## LOC123145014 (tripeptidyl-peptidase II) in Triticum aestivum [A0A3B6QIX7]

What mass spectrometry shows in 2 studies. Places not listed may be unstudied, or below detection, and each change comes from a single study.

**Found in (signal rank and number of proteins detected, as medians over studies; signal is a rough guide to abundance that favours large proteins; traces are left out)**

• sourdough bread (microbial community with Triticum aestivum)	rank 930 of 1800 (1 study)
• wheat flour	rank 970 of 1900 (1 study)
• leaf	rank 2600 of 4100 (1 study)